Gata6 (Transcription factor GATA-6) in Mus musculus

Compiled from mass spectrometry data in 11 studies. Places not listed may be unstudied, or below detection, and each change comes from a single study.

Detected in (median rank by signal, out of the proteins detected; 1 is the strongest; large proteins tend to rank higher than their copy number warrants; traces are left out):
cardiac outflow tract  #2800 of 6200 (1 study)
peritoneal macrophages  #3200 of 6800 (1 study)
blastocyst  #2900 of 5100 (2 studies, 2500 to 3400)
MEF cells  #3400 of 5100 (1 study)
ovary  #4500 of 7900 (1 study)
pancreatic cancer cells  #4500 of 7100 (1 study)
CD8+ T cells  #5100 of 7700 (1 study)

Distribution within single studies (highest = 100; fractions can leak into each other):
morula 100, blastocyst 33, 8-cell embryo 30

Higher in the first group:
8-cell embryo vs 4-cell embryo, in mouse oocytes and preimplantation embryos: quantified only in 8-cell (n=3)
blastocyst vs full-grown oocyte, in blastocysts from C57BL/6J female x PWK/PhJ male mice, cultured in vitro from 8-cell embryos vs full-grown oocytes of C57BL/6J female mice: quantified only in Blastocyst (n=2)
L-carnitine vs none, both under mTOR inhibitor for 2 days, in single pre-implantation mouse embryos: 1.9x (n=5)
DSS colitis day 80 vs healthy, in decellularized extracellular matrix of colon from mice: 2.7x (n=5)
wild-type Citrobacter rodentium infection vs uninfected, in intestinal epithelial cells isolated from the colon of mice: 1.5x (n=2)
morula vs 8-cell embryo, in mouse oocytes and preimplantation embryos: 2.7x (n=3)